## Homo sapiens Calcium-activated neutral proteinase 2 (Q59EF6)

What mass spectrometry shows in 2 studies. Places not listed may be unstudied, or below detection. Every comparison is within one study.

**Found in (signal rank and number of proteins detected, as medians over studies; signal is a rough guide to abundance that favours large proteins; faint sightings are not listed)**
- gingival fibroblasts (Homo sapiens with Human alphaherpesvirus 1): #320 of 5200 (1 study)
- Mast97 cells: #1100 of 8700 (1 study)
- KCNR cells: #2200 of 8700 (1 study)
- MAST109 cells: #2300 of 8700 (1 study)